== ATL3 (GB1/RHD3-type G domain-containing protein), Cavia porcellus ==

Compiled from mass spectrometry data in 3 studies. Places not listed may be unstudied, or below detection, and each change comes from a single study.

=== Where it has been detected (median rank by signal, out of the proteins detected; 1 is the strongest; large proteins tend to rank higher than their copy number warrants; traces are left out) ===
  retina; no. 800 of 6600 (1 study)
  choroid; no. 810 of 6700 (1 study)
  sclera; no. 1300 of 6100 (1 study)
  cochlea; no. 640 of 1300 (1 study)

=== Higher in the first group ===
  aortic constriction plus isoproterenol heart failure vs sham control [left ventricle free wall of guinea pig hearts]: 1.3x (n=4)